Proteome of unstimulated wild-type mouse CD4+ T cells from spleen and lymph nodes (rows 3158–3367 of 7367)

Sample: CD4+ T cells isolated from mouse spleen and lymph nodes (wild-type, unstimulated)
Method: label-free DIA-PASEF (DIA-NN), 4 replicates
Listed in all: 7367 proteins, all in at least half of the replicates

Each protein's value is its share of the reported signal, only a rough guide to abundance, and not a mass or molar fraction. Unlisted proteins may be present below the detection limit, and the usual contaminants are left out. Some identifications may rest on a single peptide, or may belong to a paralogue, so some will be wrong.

3158. Ikzf2 – Zinc finger protein Helios; 52 ppm
3159. Srpra – Signal recognition particle receptor subunit alpha; 52 ppm
3160. Tpp1 – Tripeptidyl-peptidase 1; 52 ppm
3161. Ranbp9 – Ran-binding protein 9; 52 ppm
3162. Csn1s2b – Alpha-S2-casein-like B; 51 ppm
3163. Brpf1 – Peregrin; 51 ppm
3164. Borcs5 – BLOC-1-related complex subunit 5; 51 ppm
3165. Brix1 – Ribosome biogenesis protein BRX1 homolog; 51 ppm
3166. Acy1 – Aminoacylase-1; 51 ppm
3167. Asf1a – Histone chaperone ASF1A; 51 ppm
3168. Fgd3 – FYVE, RhoGEF and PH domain-containing protein 3; 51 ppm
3169. Rnaseh2c – Ribonuclease H2 subunit C; 51 ppm
3170. Necap2 – Adaptin ear-binding coat-associated protein 2; 51 ppm
3171. Setd1a – Histone-lysine N-methyltransferase SETD1A; 51 ppm
3172. Hagh – Hydroxyacylglutathione hydrolase, mitochondrial; 51 ppm
3173. Fam114a2 – Protein FAM114A2; 51 ppm
3174. Dhx30 – ATP-dependent RNA helicase DHX30; 51 ppm
3175. Scly – Selenocysteine lyase; 51 ppm
3176. Dync1li2 – Cytoplasmic dynein 1 light intermediate chain 2; 51 ppm
3177. Trbj1-4 – T cell receptor beta joining 1-4; 51 ppm, detected in 3 of 4
3178. Steep1 – STING ER exit protein; 51 ppm
3179. Wdr75 – WD repeat-containing protein 75; 51 ppm
3180. Ddx41 – Probable ATP-dependent RNA helicase DDX41; 51 ppm
3181. Dtymk – Thymidylate kinase; 51 ppm
3182. Mtx1 – Metaxin-1; 51 ppm
3183. Golga3 – Golgin subfamily A member 3; 51 ppm
3184. Cdk2ap1 – Cyclin-dependent kinase 2-associated protein 1; 51 ppm
3185. Rabep2 – Rab GTPase-binding effector protein 2; 51 ppm
3186. Bbs1 – BBSome complex member BBS1; 51 ppm
3187. Mlh1 – DNA mismatch repair protein Mlh1; 51 ppm
3188. Pank2 – Pantothenate kinase 2, mitochondrial; 51 ppm
3189. Dock4 – Dedicator of cytokinesis protein 4; 51 ppm
3190. Tbc1d10b – TBC1 domain family member 10B; 51 ppm
3191. Srcap – Snf2-related CREBBP activator protein; 51 ppm
3192. Wdr55 – WD repeat-containing protein 55; 51 ppm
3193. Atox1 – Copper transport protein ATOX1; 51 ppm
3194. Pfkl – ATP-dependent 6-phosphofructokinase, liver type; 51 ppm
3195. Cavin1 – Caveolae-associated protein 1; 51 ppm
3196. Riok1 – Serine/threonine-protein kinase RIO1; 51 ppm
3197. Washc4 – WASH complex subunit 4; 51 ppm
3198. Utp6 – U3 small nucleolar RNA-associated protein 6 homolog; 51 ppm
3199. Cdk19 – Cyclin-dependent kinase 19; 51 ppm
3200. Ints3 – Integrator complex subunit 3; 51 ppm
3201. Ncf1 – Neutrophil cytosol factor 1; 51 ppm
3202. Q8C5K5 – Uncharacterized protein CXorf38 homolog; 51 ppm
3203. Ezh2 – Histone-lysine N-methyltransferase EZH2; 51 ppm
3204. Hscb – Iron-sulfur cluster co-chaperone protein HscB; 51 ppm
3205. Znf24 – Zinc finger protein 24; 51 ppm
3206. Arhgef7 – Rho guanine nucleotide exchange factor 7; 51 ppm
3207. Pi4ka – Phosphatidylinositol 4-kinase alpha; 50 ppm
3208. Cnot2 – CCR4-NOT transcription complex subunit 2; 50 ppm
3209. Tssc4 – U5 small nuclear ribonucleoprotein TSSC4; 50 ppm
3210. Slc7a6os – Probable RNA polymerase II nuclear localization protein SLC7A6OS; 50 ppm
3211. Galnt2 – Polypeptide N-acetylgalactosaminyltransferase 2; 50 ppm
3212. Ppp2r5d – Serine/threonine-protein phosphatase 2A 56 kDa regulatory subunit; 50 ppm
3213. Oxa1l – Mitochondrial inner membrane protein OXA1L; 50 ppm
3214. Dctn5 – Dynactin subunit 5; 50 ppm
3215. Pon2 – Serum paraoxonase/arylesterase 2; 50 ppm
3216. Jpt2 – Jupiter microtubule associated homolog 2; 50 ppm
3217. Gtf3c4 – General transcription factor 3C polypeptide 4; 50 ppm
3218. Mthfd2 – Bifunctional methylenetetrahydrofolate dehydrogenase/cyclohydrolase, mitochondrial; 50 ppm
3219. Ear6 – Ear6 protein; 50 ppm
3220. Treml1 – Trem-like transcript 1 protein; 50 ppm
3221. Tut1 – Speckle targeted PIP5K1A-regulated poly(A) polymerase; 50 ppm
3222. Mrps18b – Small ribosomal subunit protein mS40; 50 ppm
3223. Nepro – Nucleolus and neural progenitor protein; 50 ppm
3224. Chd8 – Chromodomain-helicase-DNA-binding protein 8; 50 ppm
3225. Echdc1 – Ethylmalonyl-CoA decarboxylase; 50 ppm
3226. Orc1 – Origin recognition complex subunit 1; 50 ppm
3227. Elp1 – Elongator complex protein 1; 50 ppm
3228. Ankrd17 – Ankyrin repeat domain-containing protein 17; 50 ppm
3229. Uqcc2 – Ubiquinol-cytochrome c reductase complex assembly factor 2; 50 ppm
3230. Igf2r – Cation-independent mannose-6-phosphate receptor; 50 ppm
3231. Larp4 – La-related protein 4; 50 ppm
3232. Parp9 – Protein mono-ADP-ribosyltransferase PARP9; 50 ppm
3233. Rabggta – Geranylgeranyl transferase type-2 subunit alpha; 50 ppm
3234. Usf2 – Upstream stimulatory factor 2; 50 ppm
3235. Itpr1 – Inositol 1,4,5-trisphosphate-gated calcium channel ITPR1; 50 ppm
3236. Mrpl13 – Large ribosomal subunit protein uL13m; 50 ppm
3237. Cdk5 – Cyclin-dependent kinase 5; 50 ppm
3238. Anapc1 – Anaphase-promoting complex subunit 1; 50 ppm
3239. Bacc1 – BPTF-associated chromatin complex component 1; 50 ppm
3240. Gemin2 – Gem-associated protein 2; 50 ppm
3241. Senp1 – Sentrin-specific protease 1; 50 ppm
3242. Rwdd4 – RWD domain-containing protein 4; 50 ppm
3243. Nedd8 – Ubiquitin-like protein NEDD8; 50 ppm
3244. Znf668 – Zinc finger protein 668; 50 ppm
3245. Aacs – Acetoacetyl-CoA synthetase; 50 ppm
3246. Dhx16 – RNA helicase; 50 ppm
3247. Prkrip1 – PRKR-interacting protein 1; 50 ppm
3248. Rbm38 – RNA-binding protein 38; 50 ppm
3249. Mrpl45 – Large ribosomal subunit protein mL45; 49 ppm
3250. Atp6v1d – V-type proton ATPase subunit D; 49 ppm
3251. Ints12 – Integrator complex subunit 12; 49 ppm
3252. Fnbp4 – Formin-binding protein 4; 49 ppm
3253. Serpinb1a – Leukocyte elastase inhibitor A; 49 ppm
3254. Brap – BRCA1-associated protein; 49 ppm
3255. Fbxo28 – F-box only protein 28; 49 ppm
3256. Ptges2 – Prostaglandin E synthase 2; 49 ppm
3257. Aldh7a1 – Alpha-aminoadipic semialdehyde dehydrogenase; 49 ppm
3258. Trappc8 – Trafficking protein particle complex 8; 49 ppm
3259. Lrpap1 – Alpha-2-macroglobulin receptor-associated protein; 49 ppm
3260. Taf5l – TAF5-like RNA polymerase II p300/CBP-associated factor-associated factor 65 kDa subunit 5L; 49 ppm
3261. Hltf – Helicase-like transcription factor; 49 ppm
3262. Vps33b – Vacuolar protein sorting-associated protein 33B; 49 ppm
3263. Dnaaf10 – Dynein axonemal assembly factor 10; 49 ppm
3264. Hectd3 – E3 ubiquitin-protein ligase HECTD3; 49 ppm
3265. Ndufa11 – NADH dehydrogenase [ubiquinone] 1 alpha subcomplex subunit 11; 49 ppm
3266. Zzef1 – Zinc finger ZZ-type and EF-hand domain-containing protein 1; 49 ppm
3267. Map3k3 – Mitogen-activated protein kinase kinase kinase 3; 49 ppm
3268. Chil3 – Chitinase-like protein 3; 49 ppm
3269. Cyb5r1 – NADH-cytochrome b5 reductase 1; 49 ppm
3270. Rabgap1 – Rab GTPase-activating protein 1; 49 ppm
3271. Rnpc3 – RNA-binding region-containing protein 3; 49 ppm
3272. Phc2 – Polyhomeotic-like protein 2; 49 ppm
3273. Tnpo2 – Transportin-2; 49 ppm
3274. Pofut1 – GDP-fucose protein O-fucosyltransferase 1; 49 ppm
3275. Serpinb9 – Leukocyte elastase inhibitor; 49 ppm
3276. Slu7 – Pre-mRNA-splicing factor SLU7; 49 ppm
3277. Thoc7 – THO complex subunit 7 homolog; 49 ppm
3278. Nudt14 – Uridine diphosphate glucose pyrophosphatase NUDT14; 49 ppm
3279. Plek – Pleckstrin; 49 ppm
3280. Taf5 – Transcription initiation factor TFIID subunit 5; 49 ppm
3281. Bud23 – 18S rRNA (guanine-N(7))-methyltransferase; 49 ppm
3282. Gtf2h2 – General transcription factor IIH subunit 2; 49 ppm
3283. Pus3 – tRNA pseudouridine(38/39) synthase; 49 ppm
3284. Iah1 – Isoamyl acetate-hydrolyzing esterase 1 homolog; 49 ppm
3285. Baz1a – Bromodomain adjacent to zinc finger domain protein 1A; 49 ppm
3286. Larp4b – La-related protein 4B; 49 ppm
3287. Inpp4b – Type II inositol 3,4-bisphosphate 4-phosphatase; 49 ppm
3288. Ube4b – Ubiquitin conjugation factor E4 B; 49 ppm
3289. Ythdf3 – YTH domain-containing family protein 3; 49 ppm
3290. Nrbp1 – Nuclear receptor-binding protein; 49 ppm
3291. Znf622 – Cytoplasmic 60S subunit biogenesis factor ZNF622; 49 ppm
3292. Tmem33 – Transmembrane protein 33; 49 ppm
3293. Oxsm – 3-oxoacyl-[acyl-carrier-protein] synthase, mitochondrial; 49 ppm
3294. Exoc1 – Exocyst complex component 1; 49 ppm
3295. Ear2 – Eosinophil cationic protein 2; 49 ppm
3296. Atp6v0d1 – V-type proton ATPase subunit d 1; 49 ppm
3297. Mocs3 – Adenylyltransferase and sulfurtransferase MOCS3; 49 ppm
3298. Nedd9 – Enhancer of filamentation 1; 49 ppm
3299. Abcc1 – Multidrug resistance-associated protein 1; 48 ppm
3300. Synj2bp – Synaptojanin-2-binding protein; 48 ppm
3301. Dlg1 – Disks large homolog 1; 48 ppm
3302. Ndufab1 – Acyl carrier protein, mitochondrial; 48 ppm
3303. Rab43 – Ras-related protein Rab-43; 48 ppm
3304. Atg7 – Ubiquitin-like modifier-activating enzyme ATG7; 48 ppm
3305. Lsm12 – Protein LSM12; 48 ppm
3306. Lrch3 – DISP complex protein LRCH3; 48 ppm
3307. Naa25 – N-alpha-acetyltransferase 25, NatB auxiliary subunit; 48 ppm
3308. Nufip2 – FMR1-interacting protein NUFIP2; 48 ppm
3309. Clpp – ATP-dependent Clp protease proteolytic subunit, mitochondrial; 48 ppm
3310. Usp19 – Ubiquitin carboxyl-terminal hydrolase 19; 48 ppm
3311. Sirt1 – NAD-dependent protein deacetylase sirtuin-1; 48 ppm
3312. Dnajc19 – Mitochondrial import inner membrane translocase subunit TIM14; 48 ppm
3313. Kri1 – Protein KRI1 homolog; 48 ppm
3314. Abr – Active breakpoint cluster region-related protein; 48 ppm
3315. Exosc7 – Exosome complex exonuclease RRP42; 48 ppm
3316. Mphosph8 – M-phase phosphoprotein 8; 48 ppm
3317. Med17 – Mediator of RNA polymerase II transcription subunit 17; 48 ppm
3318. Ly9 – T-lymphocyte surface antigen Ly-9; 48 ppm
3319. Ighv1-42 – Immunoglobulin heavy variable V1-42; 48 ppm
3320. Tfrc – Transferrin receptor protein 1; 48 ppm
3321. Gnpat – Dihydroxyacetone phosphate acyltransferase; 48 ppm
3322. Nsd3 – Histone-lysine N-methyltransferase NSD3; 48 ppm
3323. Skic3 – Superkiller complex protein 3; 48 ppm
3324. Mrpl43 – Large ribosomal subunit protein mL43; 48 ppm
3325. Tnxb – Tenascin XB; 48 ppm
3326. Tsr2 – Pre-rRNA-processing protein TSR2 homolog; 48 ppm
3327. Olfr1449 – Olfactory receptor; 48 ppm
3328. Pex5 – Peroxisomal targeting signal 1 receptor; 48 ppm
3329. Lars2 – Probable leucine--tRNA ligase, mitochondrial; 48 ppm
3330. Traf2 – TNF receptor-associated factor 2; 48 ppm
3331. Plpp6 – Polyisoprenoid diphosphate/phosphate phosphohydrolase PLPP6; 48 ppm
3332. Txlna – Alpha-taxilin; 48 ppm
3333. Brd1 – Bromodomain-containing protein 1; 48 ppm
3334. Dennd1c – DENN domain-containing protein 1C; 48 ppm
3335. Ints1 – Integrator complex subunit 1; 48 ppm
3336. Nhlrc2 – NHL repeat-containing protein 2; 48 ppm
3337. Irgm2 – Immunity-related GTPase family M protein 2; 48 ppm
3338. Pafah1b3 – Platelet-activating factor acetylhydrolase IB subunit alpha1; 48 ppm
3339. Ankrd13a – Ankyrin repeat domain-containing protein 13A; 48 ppm
3340. Sike1 – Suppressor of IKBKE 1; 48 ppm
3341. Gripap1 – GRIP1-associated protein 1; 48 ppm
3342. Tpcn1 – Two pore calcium channel protein 1; 48 ppm
3343. Ercc4 – DNA repair endonuclease XPF; 48 ppm
3344. Mios – GATOR2 complex protein MIOS; 48 ppm
3345. Galnt1 – Polypeptide N-acetylgalactosaminyltransferase 1; 48 ppm
3346. Fmo5 – Flavin-containing monooxygenase 5; 48 ppm
3347. Mcl1 – Induced myeloid leukemia cell differentiation protein Mcl-1 homolog; 48 ppm
3348. Rfx3 – Transcription factor RFX3; 48 ppm
3349. Hs1bp3 – HCLS1-binding protein 3; 48 ppm
3350. Rab29 – Ras-related protein Rab-7L1; 48 ppm
3351. Ciz1 – CDKN1A-interacting zinc finger protein 1; 48 ppm
3352. H2-DMa – Class II histocompatibility antigen, M alpha chain; 48 ppm
3353. Stambp – STAM-binding protein; 48 ppm
3354. Mrps6 – Small ribosomal subunit protein bS6m; 48 ppm
3355. Golga5 – Golgin subfamily A member 5; 48 ppm
3356. Svbp – Small vasohibin-binding protein; 48 ppm
3357. Aarsd1 – Alanyl-tRNA editing protein Aarsd1; 48 ppm
3358. Mrpl3 – Large ribosomal subunit protein uL3m; 48 ppm
3359. Cers4 – Ceramide synthase 4; 47 ppm
3360. Hspa14 – Heat shock 70 kDa protein 14; 47 ppm
3361. Glrx – Glutaredoxin-1; 47 ppm
3362. Syne3 – Nesprin-3; 47 ppm
3363. Mfap2 – Microfibrillar-associated protein 2; 47 ppm
3364. Nacc1 – Nucleus accumbens-associated protein 1; 47 ppm
3365. Birc2 – Baculoviral IAP repeat-containing protein 2; 47 ppm
3366. Eif2b2 – Translation initiation factor eIF2B subunit beta; 47 ppm
3367. Ensa – Alpha-endosulfine; 47 ppm